## Parkinson's disease versus age-matched control human prefrontal cortex grey matter proteome

Grey matter of Brodmann area 9 was digested on post-mortem tissue sections from men over 60 with Parkinson's disease and from men of similar age without neurological disease. Proteins were quantified by label-free LC-MS/MS. The prefrontal cortex is reached by Lewy pathology later than the midbrain, so changes here may reflect disease spread or secondary responses.

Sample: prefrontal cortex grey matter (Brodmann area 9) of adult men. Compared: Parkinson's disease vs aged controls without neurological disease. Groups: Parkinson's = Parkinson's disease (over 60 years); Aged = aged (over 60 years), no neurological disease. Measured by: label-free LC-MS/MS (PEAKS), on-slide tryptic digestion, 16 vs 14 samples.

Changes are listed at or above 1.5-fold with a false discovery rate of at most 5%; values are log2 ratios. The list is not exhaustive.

Of 1327 proteins tested, 7 were higher and 4 lower in “Parkinson's” than in “Aged”.

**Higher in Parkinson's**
* SERPINA1 (Alpha-1-antitrypsin) — +2.7, q=0.04
* HSPB1 (Heat shock protein beta-1) — +1.0, q=0.04
* PAFAH1B3 (Platelet-activating factor acetylhydrolase IB subunit alpha1) — +1.0, q=0.03
* HBA1 (Hemoglobin subunit alpha) — +0.9, q=0.04
* EPHX1 (Epoxide hydrolase 1) — +0.8, q=0.05
* PEA15 (Astrocytic phosphoprotein PEA-15) — +0.7, q=0.01
* CLU (Clusterin) — +0.7, q=0.05

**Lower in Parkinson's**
* MROH1 (Maestro heat-like repeat-containing protein family member 1) — -2.1, q=0.05
* STK32C (Serine/threonine-protein kinase 32C) — -1.5, q=0.05
* LRRC47 (Leucine-rich repeat-containing protein 47) — -1.3, q=0.04
* GRIA3 (Glutamate receptor 3) — -1.3, q=0.04

Raised proteins include astrocyte-associated HSPB1, PEA-15, clusterin and epoxide hydrolase 1, pointing to glial activation. Alpha-1-antitrypsin and hemoglobin alpha also rise, and these may come from blood or a leakier blood-brain barrier rather than from brain cells. The AMPA receptor subunit GRIA3 is lower in Parkinson's cortex.